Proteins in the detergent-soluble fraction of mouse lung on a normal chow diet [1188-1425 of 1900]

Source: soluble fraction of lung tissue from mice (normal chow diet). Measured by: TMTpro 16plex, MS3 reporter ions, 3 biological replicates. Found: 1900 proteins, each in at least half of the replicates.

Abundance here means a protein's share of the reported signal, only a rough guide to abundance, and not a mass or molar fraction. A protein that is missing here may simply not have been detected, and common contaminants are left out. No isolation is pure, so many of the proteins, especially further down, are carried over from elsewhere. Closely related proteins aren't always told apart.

Lman2 – Vesicular integral-membrane protein VIP36 [Q9DBH5]  51 ppm, known location: Golgi
Aip – AH receptor-interacting protein [O08915]  51 ppm, known location: cytoplasm
Ilf2 – Interleukin enhancer-binding factor 2 [Q9CXY6]  51 ppm, known location: nucleus and nucleolus
Atp6v1h – V-type proton ATPase subunit H [Q8BVE3]  51 ppm, known location: cytoplasmic vesicle and clathrin-coated vesicle membrane
Cyfip1 – Cytoplasmic FMR1-interacting protein 1 [Q7TMB8]  51 ppm, known location: cytoplasm and perinuclear region
Snrnp200 – U5 small nuclear ribonucleoprotein 200 kDa helicase [Q6P4T2]  50 ppm, known location: nucleus
Agfg1 – Arf-GAP domain and FG repeat-containing protein 1 [Q8K2K6]  50 ppm, known location: nucleus and cytoplasmic vesicle
Btf3 – Transcription factor BTF3 [Q64152]  50 ppm, known location: cytoplasm and nucleus
Casq2 – Calsequestrin-2 [O09161]  50 ppm, known location: sarcoplasmic reticulum lumen
Btf3l4 – Transcription factor BTF3 homolog 4 [Q9CQH7]  50 ppm
Arf5 – ADP-ribosylation factor 5 [P84084]  49 ppm, known location: Golgi and cytoplasm
Smim15 – Small integral membrane protein 15 [Q3UTD9]  49 ppm, known location: membrane
Rpl14 – Large ribosomal subunit protein eL14 [Q9CR57]  49 ppm, known location: cytoplasm
Celf2 – CUGBP Elav-like family member 2 [Q9Z0H4]  49 ppm, known location: nucleus and cytoplasm
Adgre5 – Adhesion G protein-coupled receptor E5 [Q9Z0M6]  49 ppm, known location: cell membrane and secreted
Sec61b – Protein transport protein Sec61 subunit beta [Q9CQS8]  49 ppm, known location: endoplasmic reticulum
Sar1a – Small COPII coat GTPase SAR1A [P36536]  49 ppm, known location: endoplasmic reticulum and Golgi
Gbp9 – Guanylate-binding protein 9 [Q8BTS3]  49 ppm
M6pr – Cation-dependent mannose-6-phosphate receptor [P24668]  49 ppm, known location: lysosome
Kpna3 – Importin subunit alpha-4 [O35344]  49 ppm, known location: cytoplasm and nucleus
Caprin1 – Caprin-1 [Q60865]  49 ppm, known location: cytoplasm and cytoplasmic ribonucleoprotein granule
Tspan7 – Tetraspanin-7 [Q62283]  49 ppm, known location: membrane
Smc1a – Structural maintenance of chromosomes protein 1A [Q9CU62]  49 ppm, known location: nucleus and chromosome
Dnajb11 – DnaJ homolog subfamily B member 11 [Q99KV1]  49 ppm, known location: endoplasmic reticulum
Nipsnap3b – Protein NipSnap homolog 3B [Q9CQE1]  49 ppm, known location: cytoplasm and cytosol
Tom1l2 – TOM1-like protein 2 [Q5SRX1]  49 ppm
Pdcd6 – Programmed cell death protein 6 [P12815]  49 ppm, known location: endoplasmic reticulum and cytoplasmic vesicle
Myl9 – Myosin regulatory light polypeptide 9 [Q9CQ19]  49 ppm, known location: cytoplasm and cytoskeleton
Ndufs3 – NADH dehydrogenase [ubiquinone] iron-sulfur protein 3, mitochondrial [Q9DCT2]  48 ppm, known location: mitochondrion
Adss2 – Adenylosuccinate synthetase isozyme 2 [P46664]  48 ppm, known location: cytoplasm and mitochondrion
Snx3 – Sorting nexin-3 [O70492]  48 ppm, known location: early endosome and cytoplasmic vesicle
Cpm – Carboxypeptidase M [Q80V42]  48 ppm, known location: cell membrane
Aoc3 – Amine oxidase [copper-containing] 3 [O70423]  48 ppm, known location: cell membrane
Pfdn1 – Prefoldin subunit 1 [Q9CWM4]  48 ppm
Tln2 – Talin-2 [Q71LX4]  48 ppm, known location: cytoplasm and cell junction
Apoc3 – Apolipoprotein C-III [P33622]  48 ppm, known location: secreted
Ptgs1 – Prostaglandin G/H synthase 1 [P22437]  48 ppm, known location: microsome membrane and endoplasmic reticulum
Mesd – LRP chaperone MESD [Q9ERE7]  48 ppm, known location: endoplasmic reticulum
Psmb3 – Proteasome subunit beta type-3 [Q9R1P1]  48 ppm, known location: cytoplasm and nucleus
Sarnp – SAP domain-containing ribonucleoprotein [Q9D1J3]  48 ppm, known location: nucleus
Sarg – Specifically androgen-regulated gene protein [Q8BI29]  48 ppm, known location: cytoplasm
Cyc1 – Cytochrome c1, heme protein, mitochondrial [Q9D0M3]  47 ppm, known location: mitochondrion
Uso1 – General vesicular transport factor p115 [Q9Z1Z0]  47 ppm, known location: cytoplasm and cytosol
Daam1 – Disheveled-associated activator of morphogenesis 1 [Q8BPM0]  47 ppm, known location: cytoplasm and cytoskeleton
Sf3a1 – Splicing factor 3A subunit 1 [Q8K4Z5]  47 ppm, known location: nucleus
Grb2 – Growth factor receptor-bound protein 2 [Q60631]  47 ppm, known location: nucleus and cytoplasm
Tnni3 – Troponin I, cardiac muscle [P48787]  47 ppm
Pin1 – Peptidyl-prolyl cis-trans isomerase NIMA-interacting 1 [Q9QUR7]  47 ppm, known location: nucleus and cytoplasm
Psmd12 – 26S proteasome non-ATPase regulatory subunit 12 [Q9D8W5]  47 ppm
Usp9x – Ubiquitin carboxyl-terminal hydrolase 9X [P70398]  47 ppm, known location: cytoplasm and cytosol
Dync1li2 – Cytoplasmic dynein 1 light intermediate chain 2 [Q6PDL0]  47 ppm, known location: cytoplasm and cytoskeleton
Prpf8 – Pre-mRNA-processing-splicing factor 8 [Q99PV0]  47 ppm, known location: nucleus
Tmed2 – Transmembrane emp24 domain-containing protein 2 [Q9R0Q3]  46 ppm, known location: cytoplasmic vesicle membrane and cytoplasmic vesicle
Cybb – NADPH oxidase 2 [Q61093]  46 ppm, known location: cell membrane
App – Amyloid-beta precursor protein [P12023]  46 ppm, known location: cell membrane and membrane
Ndufs2 – NADH dehydrogenase [ubiquinone] iron-sulfur protein 2, mitochondrial [Q91WD5]  46 ppm, known location: mitochondrion
Iars2 – Isoleucine--tRNA ligase, mitochondrial [Q8BIJ6]  46 ppm, known location: mitochondrion
Patj – InaD-like protein [Q63ZW7]  46 ppm, known location: cell junction and tight junction
Cryl1 – Lambda-crystallin homolog [Q99KP3]  46 ppm, known location: cytoplasm
Chia – Acidic mammalian chitinase [Q91XA9]  46 ppm, known location: secreted and cytoplasm
Eif4e – Eukaryotic translation initiation factor 4E [P63073]  46 ppm, known location: cytoplasm and p-body
Ppp2r2a – Serine/threonine-protein phosphatase 2A 55 kDa regulatory subunit B alpha isoform [Q6P1F6]  46 ppm
Cops6 – COP9 signalosome complex subunit 6 [O88545]  45 ppm, known location: cytoplasm and nucleus
Letm1 – Mitochondrial proton/calcium exchanger protein [Q9Z2I0]  45 ppm, known location: mitochondrion
Rap1gds1 – Rap1 GTPase-GDP dissociation stimulator 1 [E9Q912]  45 ppm, known location: cytoplasm and cytosol
Clint1 – Clathrin interactor 1 [Q99KN9]  45 ppm, known location: cytoplasm and perinuclear region
Ppp2r5a – Serine/threonine-protein phosphatase 2A 56 kDa regulatory subunit alpha isoform [Q6PD03]  45 ppm, known location: cytoplasm and nucleus
Gars1 – Glycine--tRNA ligase [Q9CZD3]  45 ppm, known location: cytoplasm and mitochondrion
Acyp1 – Acylphosphatase-1 [P56376]  45 ppm
Lrpprc – Leucine-rich PPR motif-containing protein, mitochondrial [Q6PB66]  45 ppm, known location: mitochondrion and nucleus
Ndufa10 – NADH dehydrogenase [ubiquinone] 1 alpha subcomplex subunit 10, mitochondrial [Q99LC3]  45 ppm, known location: mitochondrion
Plxdc2 – Plexin domain-containing protein 2 [Q9DC11]  45 ppm, known location: membrane
Q91V76 – Ester hydrolase C11orf54 homolog  45 ppm, known location: nucleus and cytoplasm
S100a1 – Protein S100-A1 [P56565]  45 ppm, known location: cytoplasm and sarcoplasmic reticulum
Ptpn6 – Tyrosine-protein phosphatase non-receptor type 6 [P29351]  45 ppm, known location: cytoplasm and nucleus
Psmd5 – 26S proteasome non-ATPase regulatory subunit 5 [Q8BJY1]  45 ppm
Pygl – Glycogen phosphorylase, liver form [Q9ET01]  45 ppm, known location: cytoplasm and cytosol
Psmd6 – 26S proteasome non-ATPase regulatory subunit 6 [Q99JI4]  45 ppm
Gltp – Glycolipid transfer protein [Q9JL62]  45 ppm, known location: cytoplasm
Tfam – Transcription factor A, mitochondrial [P40630]  45 ppm, known location: mitochondrion and nucleus
Acadsb – Short/branched chain specific acyl-CoA dehydrogenase, mitochondrial [Q9DBL1]  45 ppm, known location: mitochondrion
Psmb5 – Proteasome subunit beta type-5 [O55234]  45 ppm, known location: cytoplasm and nucleus
Itih3 – Inter-alpha-trypsin inhibitor heavy chain H3 [Q61704]  44 ppm, known location: secreted
Eif4h – Eukaryotic translation initiation factor 4H [Q9WUK2]  44 ppm, known location: cytoplasm and perinuclear region
Col6a1 – Collagen alpha-1(VI) chain [Q04857]  44 ppm, known location: secreted and extracellular space
Eps15l1 – Epidermal growth factor receptor substrate 15-like 1 [Q60902]  44 ppm, known location: cell membrane and nucleus
Nptn – Neuroplastin [P97300]  44 ppm, known location: cell membrane and postsynaptic density
Psmd8 – 26S proteasome non-ATPase regulatory subunit 8 [Q9CX56]  44 ppm
Snap23 – Synaptosomal-associated protein 23 [O09044]  44 ppm, known location: cell membrane and synapse
Cbx5 – Chromobox protein homolog 5 [Q61686]  44 ppm, known location: nucleus and chromosome
Purb – Transcriptional regulator protein Pur-beta [O35295]  43 ppm, known location: nucleus
Specc1l – Cytospin-A [Q2KN98]  43 ppm, known location: cytoplasm and cytoskeleton
Eif4a3 – Eukaryotic initiation factor 4A-III [Q91VC3]  43 ppm, known location: nucleus and cytoplasm
Tpr – Nucleoprotein TPR [F6ZDS4]  43 ppm, known location: nucleus and nuclear pore complex
Mtx2 – Metaxin-2 [O88441]  43 ppm, known location: mitochondrion
Dtna/Dtnb – Dystrobrevin alpha [Q9D2N4]  43 ppm, known location: cytoplasm and synapse
Vasp – Vasodilator-stimulated phosphoprotein [P70460]  43 ppm, known location: cytoplasm and cytoskeleton
Acad9 – Complex I assembly factor ACAD9, mitochondrial [Q8JZN5]  43 ppm, known location: mitochondrion
Itga2 – Integrin alpha-2 [Q62469]  42 ppm, known location: membrane
Slc25a24 – Mitochondrial adenyl nucleotide antiporter SLC25A24 [Q8BMD8]  42 ppm, known location: mitochondrion
Abi1/Abi2 – Abl interactor 1 [Q8CBW3]  42 ppm, known location: cytoplasm and nucleus
Syne1 – Nesprin-1 [Q6ZWR6]  42 ppm, known location: nucleus and cytoplasm
Klc1 – Kinesin light chain 1 [O88447]  42 ppm, known location: cell projection and growth cone
Rpl22 – Large ribosomal subunit protein eL22 [P67984]  42 ppm, known location: cytoplasm
Snrpd3 – Small nuclear ribonucleoprotein Sm D3 [P62320]  42 ppm, known location: cytoplasm and cytosol
Washc2 – WASH complex subunit 2 [Q6PGL7]  42 ppm, known location: early endosome membrane and cell membrane
Scel – Sciellin [Q9EQG3]  42 ppm, known location: cytoplasm and membrane
Thrap3 – Thyroid hormone receptor-associated protein 3 [Q569Z6]  42 ppm, known location: nucleus and nucleoplasm
Psmb2 – Proteasome subunit beta type-2 [Q9R1P3]  42 ppm, known location: cytoplasm and nucleus
Ckmt1 – Creatine kinase U-type, mitochondrial [P30275]  42 ppm, known location: mitochondrion
Carmil1 – F-actin-uncapping protein LRRC16A [Q6EDY6]  42 ppm, known location: cytoplasm and cytoskeleton
Sec13 – Protein SEC13 homolog [Q9D1M0]  41 ppm, known location: cytoplasmic vesicle and copii-coated vesicle membrane
Rab8a – Ras-related protein Rab-8A [P55258]  41 ppm, known location: cell membrane and Golgi
Stxbp2 – Syntaxin-binding protein 2 [Q64324]  41 ppm
Ece1 – Endothelin-converting enzyme 1 [Q4PZA2]  41 ppm, known location: cell membrane
Psap – Prosaposin [Q61207]  41 ppm, known location: secreted and lysosome
Rab8b – Ras-related protein Rab-8B [P61028]  41 ppm, known location: cell membrane and cytoplasmic vesicle
Atp1b3 – Sodium/potassium-transporting ATPase subunit beta-3 [P97370]  41 ppm, known location: apical cell membrane and basolateral cell membrane
Txnrd1 – Thioredoxin reductase 1, cytoplasmic [Q9JMH6]  41 ppm, known location: cytoplasm
Pdap1 – 28 kDa heat- and acid-stable phosphoprotein [Q3UHX2]  41 ppm
Rpl9 – Large ribosomal subunit protein uL6 [P51410]  41 ppm, known location: cytoplasm
Fhod1 – FH1/FH2 domain-containing protein 1 [Q6P9Q4]  41 ppm, known location: cytoplasm and cytosol
Ncald – Neurocalcin-delta [Q91X97]  40 ppm
Dhx15 – ATP-dependent RNA helicase DHX15 [O35286]  40 ppm, known location: nucleus and nucleolus
Inhca – Inhibitor of carbonic anhydrase [Q9DBD0]  40 ppm, known location: secreted
Dhrs7 – Dehydrogenase/reductase SDR family member 7 [Q9CXR1]  40 ppm, known location: endoplasmic reticulum
Cenpv – Centromere protein V [Q9CXS4]  40 ppm, known location: chromosome and centromere
Stk4/Stk3 – Serine/threonine-protein kinase 4 [Q9JI11]  40 ppm, known location: cytoplasm and nucleus
Mycbp2 – E3 ubiquitin-protein ligase MYCBP2 [Q7TPH6]  40 ppm, known location: nucleus and cell projection
Hdhd2 – Haloacid dehalogenase-like hydrolase domain-containing protein 2 [Q3UGR5]  40 ppm
Urod – Uroporphyrinogen decarboxylase [P70697]  40 ppm, known location: cytoplasm and cytosol
Grhpr – Glyoxylate reductase/hydroxypyruvate reductase [Q91Z53]  40 ppm
Pdcd10 – Programmed cell death protein 10 [Q8VE70]  40 ppm, known location: cytoplasm and Golgi
Hsd17b12 – Very-long-chain 3-oxoacyl-CoA reductase [O70503]  40 ppm, known location: endoplasmic reticulum
Plpbp – Pyridoxal phosphate homeostasis protein [Q9Z2Y8]  40 ppm
Msi2 – RNA-binding protein Musashi homolog 2 [Q920Q6]  40 ppm, known location: cytoplasm
Tsn – Translin [Q62348]  40 ppm, known location: cytoplasm and nucleus
Selenop – Selenoprotein P [P70274]  40 ppm, known location: secreted
Aimp1 – Aminoacyl tRNA synthase complex-interacting multifunctional protein 1 [P31230]  40 ppm, known location: nucleus and cytoplasm
Vamp3 – Vesicle-associated membrane protein 3 [P63024]  39 ppm, known location: early endosome membrane and recycling endosome membrane
Cxadr – Coxsackievirus and adenovirus receptor homolog [P97792]  39 ppm, known location: cell membrane and basolateral cell membrane
Prpsap1 – Phosphoribosyl pyrophosphate synthase-associated protein 1 [Q9D0M1]  39 ppm
Plbd1 – Phospholipase B-like 1 [Q8VCI0]  39 ppm, known location: lysosome
Psmd14 – 26S proteasome non-ATPase regulatory subunit 14 [O35593]  39 ppm
Nop58 – Nucleolar protein 58 [Q6DFW4]  39 ppm, known location: nucleus and nucleolus
Asph – Aspartyl/asparaginyl beta-hydroxylase [Q8BSY0]  39 ppm, known location: endoplasmic reticulum and sarcoplasmic reticulum membrane
Nt5c – 5'(3')-deoxyribonucleotidase, cytosolic type [Q9JM14]  39 ppm, known location: cytoplasm
Hnrnph2 – Heterogeneous nuclear ribonucleoprotein H2 [P70333]  39 ppm, known location: nucleus and nucleoplasm
Cpt1a – Carnitine O-palmitoyltransferase 1, liver isoform [P97742]  39 ppm, known location: mitochondrion
Rpl30 – Large ribosomal subunit protein eL30 [P62889]  39 ppm, known location: cytoplasm
Ptprc – Receptor-type tyrosine-protein phosphatase C [P06800]  39 ppm, known location: cell membrane and membrane raft
Uap1l1 – UDP-N-acetylhexosamine pyrophosphorylase-like protein 1 [Q3TW96]  39 ppm
Uba2 – SUMO-activating enzyme subunit 2 [Q9Z1F9]  38 ppm, known location: cytoplasm and nucleus
Smarcc2 – SWI/SNF complex subunit SMARCC2 [Q6PDG5]  38 ppm, known location: nucleus
Rpl35a – Large ribosomal subunit protein eL33 [O55142]  38 ppm, known location: cytoplasm
Tnks1bp1 – 182 kDa tankyrase-1-binding protein [P58871]  38 ppm, known location: nucleus and cytoplasm
Cpn2 – Carboxypeptidase N subunit 2 [Q9DBB9]  38 ppm, known location: secreted
Pgam2 – Phosphoglycerate mutase 2 [O70250]  38 ppm
Eif4g2 – Eukaryotic translation initiation factor 4 gamma 2 [Q62448]  38 ppm
Timm44 – Mitochondrial import inner membrane translocase subunit TIM44 [O35857]  38 ppm, known location: mitochondrion
Ndufs6 – NADH dehydrogenase [ubiquinone] iron-sulfur protein 6, mitochondrial [P52503]  38 ppm, known location: mitochondrion
Ap1m1 – AP-1 complex subunit mu-1 [P35585]  38 ppm, known location: Golgi and cytoplasmic vesicle
Micos13 – MICOS complex subunit MIC13 [Q8R404]  37 ppm, known location: mitochondrion
Tnnc1 – Troponin C, slow skeletal and cardiac muscles [P19123]  37 ppm
Pon2 – Serum paraoxonase/arylesterase 2 [Q62086]  37 ppm, known location: membrane
Nisch – Nischarin [Q80TM9]  37 ppm, known location: cell membrane and cytoplasm
Samm50 – Sorting and assembly machinery component 50 homolog [Q8BGH2]  37 ppm, known location: mitochondrion and cytoplasm
Eea1 – Early endosome antigen 1 [Q8BL66]  37 ppm, known location: cytoplasm and early endosome membrane
Npnt – Nephronectin [Q91V88]  37 ppm, known location: secreted and extracellular space
Arhgef2 – Rho guanine nucleotide exchange factor 2 [Q60875]  37 ppm, known location: cytoplasm and cytoskeleton
Eng – Endoglin [Q63961]  37 ppm, known location: cell membrane
Usp14 – Ubiquitin carboxyl-terminal hydrolase 14 [Q9JMA1]  37 ppm, known location: cytoplasm and cell membrane
Sparcl1 – SPARC-like protein 1 [P70663]  37 ppm, known location: secreted and extracellular space
Dnajc3 – DnaJ homolog subfamily C member 3 [Q91YW3]  36 ppm, known location: endoplasmic reticulum
Naga – Alpha-N-acetylgalactosaminidase [Q9QWR8]  36 ppm, known location: lysosome
Lpcat1 – Lysophosphatidylcholine acyltransferase 1 [Q3TFD2]  36 ppm, known location: endoplasmic reticulum and Golgi
Cetn2 – Centrin-2 [Q9R1K9]  36 ppm, known location: cytoplasm and cytoskeleton
Sntb1 – Beta-1-syntrophin [Q99L88]  36 ppm, known location: cell membrane and sarcolemma
Gas6 – Growth arrest-specific protein 6 [Q61592]  36 ppm, known location: secreted
Tmem43 – Transmembrane protein 43 [Q9DBS1]  36 ppm, known location: endoplasmic reticulum and nucleus
Mmp9 – Matrix metalloproteinase-9 [P41245]  36 ppm, known location: secreted and extracellular space
Lrpap1 – Alpha-2-macroglobulin receptor-associated protein [P55302]  36 ppm, known location: rough endoplasmic reticulum lumen and endoplasmic reticulum
Blvra – Biliverdin reductase A [Q9CY64]  36 ppm, known location: cytoplasm and cytosol
Gna11 – Guanine nucleotide-binding protein subunit alpha-11 [P21278]  35 ppm, known location: cell membrane and cytoplasm
Ap2s1 – AP-2 complex subunit sigma [P62743]  35 ppm, known location: cell membrane and membrane
Stat3 – Signal transducer and activator of transcription 3 [P42227]  35 ppm, known location: cytoplasm and nucleus
Cirbp – Cold-inducible RNA-binding protein [P60824]  35 ppm, known location: nucleus and nucleoplasm
Sun2 – SUN domain-containing protein 2 [Q8BJS4]  35 ppm, known location: nucleus and endosome membrane
Mxra7 – Matrix-remodeling-associated protein 7 [Q9CZH7]  35 ppm, known location: membrane
Rcn3 – Reticulocalbin-3 [Q8BH97]  35 ppm, known location: endoplasmic reticulum
Thumpd1 – THUMP domain-containing protein 1 [Q99J36]  35 ppm
Caskin2 – Caskin-2 [Q8VHK1]  35 ppm, known location: cytoplasm
Afm – Afamin [O89020]  35 ppm, known location: secreted
Svil – Supervillin [Q8K4L3]  35 ppm, known location: cell membrane and cytoplasm
Strn4 – Striatin-4 [P58404]  34 ppm, known location: cytoplasm and membrane
Azgp1 – Zinc-alpha-2-glycoprotein [Q64726]  34 ppm, known location: secreted
Ptk7 – Inactive tyrosine-protein kinase 7 [Q8BKG3]  34 ppm, known location: membrane and cell junction
Lbr – Delta(14)-sterol reductase LBR [Q3U9G9]  34 ppm, known location: nucleus and cytoplasm
Bcas2 – Pre-mRNA-splicing factor SPF27 [Q9D287]  34 ppm, known location: nucleus and nucleolus
Ssrp1 – FACT complex subunit SSRP1 [Q08943]  34 ppm, known location: nucleus and chromosome
Ndufa6 – NADH dehydrogenase [ubiquinone] 1 alpha subcomplex subunit 6 [Q9CQZ5]  34 ppm, known location: mitochondrion
Ubtf – Nucleolar transcription factor 1 [P25976]  34 ppm, known location: nucleus and nucleolus
Osbp – Oxysterol-binding protein 1 [Q3B7Z2]  34 ppm, known location: cytoplasm and cytosol
Arfgap2 – ADP-ribosylation factor GTPase-activating protein 2 [Q99K28]  34 ppm, known location: cytoplasm and Golgi
Pycard – Apoptosis-associated speck-like protein containing a CARD [Q9EPB4]  34 ppm, known location: cytoplasm and inflammasome
Trip10 – Cdc42-interacting protein 4 [Q8CJ53]  34 ppm, known location: cytoplasm and cytoskeleton
Rprd1b – Regulation of nuclear pre-mRNA domain-containing protein 1B [Q9CSU0]  34 ppm, known location: nucleus
Magi3 – Membrane-associated guanylate kinase, WW and PDZ domain-containing protein 3 [Q9EQJ9]  34 ppm, known location: cell membrane and cell junction
Psmc1 – 26S proteasome regulatory subunit 4 [P62192]  33 ppm, known location: cytoplasm and nucleus
Alad – Delta-aminolevulinic acid dehydratase [P10518]  33 ppm, known location: cytoplasm and cytosol
Cd177 – CD177 antigen [Q8R2S8]  33 ppm, known location: cell membrane
Lars1 – Leucine--tRNA ligase, cytoplasmic [Q8BMJ2]  33 ppm, known location: cytoplasm
Serinc3 – Serine incorporator 3 [Q9QZI9]  33 ppm, known location: cell membrane and Golgi
Stoml2 – Stomatin-like protein 2, mitochondrial [Q99JB2]  33 ppm, known location: cell membrane and mitochondrion
Napg – Gamma-soluble NSF attachment protein [Q9CWZ7]  33 ppm, known location: membrane and Golgi
Lonp1 – Lon protease homolog, mitochondrial [Q8CGK3]  33 ppm, known location: mitochondrion
Acsm1 – Acyl-coenzyme A synthetase ACSM1, mitochondrial [Q91VA0]  33 ppm, known location: mitochondrion
Elob – Elongin-B [P62869]  33 ppm, known location: nucleus
Pfkp – ATP-dependent 6-phosphofructokinase, platelet type [Q9WUA3]  33 ppm, known location: cytoplasm
Armc10 – Armadillo repeat-containing protein 10 [Q9D0L7]  33 ppm, known location: endoplasmic reticulum and mitochondrion
Ehd3 – EH domain-containing protein 3 [Q9QXY6]  33 ppm, known location: recycling endosome membrane and cell membrane
Metap2 – Methionine aminopeptidase 2 [O08663]  33 ppm, known location: cytoplasm
Hexb – Beta-hexosaminidase subunit beta [P20060]  33 ppm, known location: lysosome and cytoplasmic vesicle
Gls – Glutaminase kidney isoform, mitochondrial [D3Z7P3]  32 ppm, known location: mitochondrion and cytoplasm
Gbp7 – Guanylate-binding protein 7 [Q91Z40]  32 ppm, known location: cytoplasmic vesicle membrane
Cse1l – Exportin-2 [Q9ERK4]  32 ppm, known location: cytoplasm and nucleus
Psmd13 – 26S proteasome non-ATPase regulatory subunit 13 [Q9WVJ2]  32 ppm
Efnb2 – Ephrin-B2 [P52800]  32 ppm, known location: cell membrane and cell junction
Itgam – Integrin alpha-M [P05555]  32 ppm, known location: cell membrane and membrane raft
Aldh1l1 – Cytosolic 10-formyltetrahydrofolate dehydrogenase [Q8R0Y6]  32 ppm, known location: cytoplasm and cytosol
Scamp1 – Secretory carrier-associated membrane protein 1 [Q8K021]  32 ppm, known location: Golgi and recycling endosome membrane
Cmpk2 – UMP-CMP kinase 2, mitochondrial [Q3U5Q7]  32 ppm, known location: mitochondrion
C9 – Complement component C9 [P06683]  31 ppm, known location: secreted and target cell membrane
Ppp1ca/Ppp1cc – Serine/threonine-protein phosphatase PP1-alpha catalytic subunit [P62137]  31 ppm, known location: cytoplasm and nucleus
Exoc4 – Exocyst complex component 4 [O35382]  31 ppm, known location: midbody and midbody ring
Stard10 – START domain-containing protein 10 [Q9JMD3]  31 ppm, known location: cell projection and cilium
Ndufs5 – NADH dehydrogenase [ubiquinone] iron-sulfur protein 5 [Q99LY9]  31 ppm, known location: mitochondrion
Gss – Glutathione synthetase [P51855]  31 ppm